# IRX2 Iroquois-class homeodomain protein IRX-2, Homo sapiens

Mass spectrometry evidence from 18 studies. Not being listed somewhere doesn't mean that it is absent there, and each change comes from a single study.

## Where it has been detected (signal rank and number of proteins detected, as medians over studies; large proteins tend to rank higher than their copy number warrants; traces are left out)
* SUM159PT cells [no. 1500 of 5500 (5 studies, 950 to 2000)]
* COR-L24 cells [no. 3300 of 8500 (1 study)]
* Merkel cell carcinoma xenograft tumor (Homo sapiens with Mus musculus) [no. 5300 of 11000 (1 study)]

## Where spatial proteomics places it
* nucleus [NCI-H1568 cells, NCI-H727 cells]

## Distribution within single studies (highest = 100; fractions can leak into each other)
* HCC1954 cells 100, SK-BR-3 cells 60, HCC1937 cells 42, MCF7 cells 32, down to BT-549 cells 20
* SUM185PE cells 100, HCC1937 cells 41, MDA-MB-468 cells 31, HCC2157 cells 30, down to MDA-MB-231 cells 11
* 697 cells 100, RCH-ACV cells 92, P30-OHKUBO cells 82, Kasumi-9 cells 79, down to A3 cells 6
* COR-L24 cells 100, KYSE-270 cells 11

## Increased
* triciribine (6 h) vs DMSO (6 h), in human KASUMI-10 acute lymphoblastic leukemia cells: 1.3x (n=4)
* triciribine (24 h) vs DMSO (24 h), in human KASUMI-10 acute lymphoblastic leukemia cells: 1.3x (n=4)
* TGF-β1 (10 days) vs untreated, in human MCF10A cells: 1.7x (n=2)

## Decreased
* YRDC knockdown vs control knockdown, both in high threonine medium, in human GSC456 glioblastoma stem cells: 1.7x (n=4)
* long-term estrogen-deprived (LTED) vs parental, both serum-starved and unstimulated, in human MCF7 breast cancer cells: quantified only in parental 0 min (n=3)
* long-term estrogen deprivation vs parental regular medium, in human MCF7 breast cancer cells: 2.7x (n=3)
* MZ1-resistant vs parental, in human SUM159 breast cancer cells: 2.1x (n=4)
* hypoxia vs normoxia, both at pH 6.4, in human SW1222 colorectal cancer cells: 2.8x (n=3)

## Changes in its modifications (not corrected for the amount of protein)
* S186 phosphorylation (Q9BZI1): long-term estrogen-deprived (LTED) vs parental, both serum-starved and unstimulated, in human MCF7 breast cancer cells: 4.5x lower (n=3)
* S186 phosphorylation (Q9BZI1): 1 day vs 0 min of differentiation, in human pluripotent stem cells differentiating into cerebral organoids: 1.5x lower (n=4)
* S186 phosphorylation (Q9BZI1): 4 days vs 0 min of differentiation, in human pluripotent stem cells differentiating into cerebral organoids: 4x lower (n=4)
* S186 phosphorylation (Q9BZI1): 8 days vs 0 min of differentiation, in human pluripotent stem cells differentiating into cerebral organoids: 6.6x lower (n=4)
* S203 phosphorylation (Q9BZI1): 1 day vs 0 min of differentiation, in human pluripotent stem cells differentiating into cerebral organoids: 1.5x lower (n=4)
* S203 phosphorylation (Q9BZI1): 4 days vs 0 min of differentiation, in human pluripotent stem cells differentiating into cerebral organoids: 4.2x lower (n=4)
* S203 phosphorylation (Q9BZI1): 8 days vs 0 min of differentiation, in human pluripotent stem cells differentiating into cerebral organoids: 8.7x lower (n=4)
* T316 phosphorylation (Q9BZI1): 4 days vs 0 min of differentiation, in human pluripotent stem cells differentiating into cerebral organoids: 2.1x lower (n=4)
* T316 phosphorylation (Q9BZI1): 8 days vs 0 min of differentiation, in human pluripotent stem cells differentiating into cerebral organoids: 2.6x lower (n=4)